== Bos taurus LOC107131209 (Uncharacterized protein) [F1MVK1] ==

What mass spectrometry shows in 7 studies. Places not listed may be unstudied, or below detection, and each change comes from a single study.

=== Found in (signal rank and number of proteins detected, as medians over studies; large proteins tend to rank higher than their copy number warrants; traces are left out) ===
  blood plasma: #51 of 180 (1 study)
  corpus luteum: #180 of 1700 (1 study)
  Brie cheese (microbial community with Bos taurus): #340 of 1400 (1 study)
  submandibular gland: #660 of 3100 (1 study)
  milk: #240 of 400 (1 study)
  kefir (microbial community with Bos taurus): #240 of 390 (1 study)

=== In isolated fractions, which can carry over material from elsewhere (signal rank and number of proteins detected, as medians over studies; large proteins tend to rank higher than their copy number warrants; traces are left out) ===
  blood serum, filter-retained particles: #62 of 1100 (1 study)
  ovarian medulla, decellularized extracellular matrix: #120 of 2200 (1 study)
  endometrium, decellularized extracellular matrix: #160 of 1900 (1 study)
  oviduct, decellularized extracellular matrix: #180 of 2500 (1 study)
  ovarian cortex, decellularized extracellular matrix: #180 of 1900 (1 study)
  bone, hydroxylamine extract of residue: #78 of 290 (1 study)

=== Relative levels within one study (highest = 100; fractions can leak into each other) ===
  ovarian medulla decellularized extracellular matrix 100, oviduct decellularized extracellular matrix 52, endometrium decellularized extracellular matrix 52, ovarian cortex decellularized extracellular matrix 49

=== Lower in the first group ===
  corpus luteum of German Fleckvieh dairy cows; estrous cycle day 8-12 vs day 5-7: 2.4x (n=8)

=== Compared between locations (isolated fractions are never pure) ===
  Bos taurus decellularized extracellular matrix; ovarian cortex vs ovarian medulla: 1.8x lower (n=10)